Spink1l, Serine protease inhibitor Kazal-type 1-like in Rattus norvegicus

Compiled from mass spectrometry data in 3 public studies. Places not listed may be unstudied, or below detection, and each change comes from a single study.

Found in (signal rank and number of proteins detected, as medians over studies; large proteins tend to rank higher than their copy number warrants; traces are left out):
- urine — #800 of 1900 (1 study)
- kidney tubules — #1700 of 5900 (1 study)
- glomerulus — #3800 of 6200 (1 study)

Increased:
- lung tissue of rats | 3 h after oleic acid vs before treatment | 8.4× (n=3)